Zymomonas mobilis Phosphomethylpyrimidine synthase (thiC) [Q5NR58]

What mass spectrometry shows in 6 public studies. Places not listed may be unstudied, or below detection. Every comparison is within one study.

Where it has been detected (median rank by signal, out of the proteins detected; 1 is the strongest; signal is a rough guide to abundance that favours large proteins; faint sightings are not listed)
cultured cells: #94 of 1500 (6 studies, 57 to 870)

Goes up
minimal vs rich medium, anaerobic, growth phase [Zymomonas mobilis ZM4 cells grown in minimal medium with glucose vs Zymomonas mobilis ZM4 cells grown in rich medium with glucose]: 5.8x (n=3)
minimal vs rich medium, anaerobic, stationary phase [Zymomonas mobilis ZM4 cells grown in minimal medium with glucose vs Zymomonas mobilis ZM4 cells grown in rich medium with glucose]: 4x (n=3)
25% hydrolysate vs minimal medium [Zymomonas mobilis ZM4 cultures grown anaerobically]: 2x (n=3)

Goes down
lignocellulose-derived inhibitors vs none, mid-glucose phase [xylose-utilizing Zymomonas mobilis 2032 cells fermenting synthetic hydrolysate]: 2x (n=3)
cellobiose-adapted growth vs glucose growth [cell pellets of Zymomonas mobilis ZM4 expressing Caulobacter crescentus glycosyl hydrolase GH3]: 4.7x (n=3)
aerobic vs anaerobic growth, rich medium, growth phase [Zymomonas mobilis ZM4 cells grown in rich medium with glucose]: 2.8x (n=3)
aerobic vs anaerobic growth, rich medium, stationary phase [Zymomonas mobilis ZM4 cells grown in rich medium with glucose]: 4.8x (n=3)
6 h vs first sample during ammonium-limited shift to N2 fixation [anaerobic minimal-medium cultures of Zymomonas mobilis ZM4 grown on glucose]: 2.1x (n=3)
0.3 M ethanol vs untreated minimal medium [Zymomonas mobilis ZM4 cultures grown anaerobically]: 1.9x (n=3)
0.6 M ethanol vs untreated minimal medium [Zymomonas mobilis ZM4 cultures grown anaerobically]: 1.8x (n=3)
0.8 M ethanol vs untreated minimal medium [Zymomonas mobilis ZM4 cultures grown anaerobically]: 1.8x (n=3)
0.1 M isobutanol vs untreated minimal medium [Zymomonas mobilis ZM4 cultures grown anaerobically]: 1.7x (n=4)
0.15 M isobutanol vs untreated minimal medium [Zymomonas mobilis ZM4 cultures grown anaerobically]: 2.2x (n=4)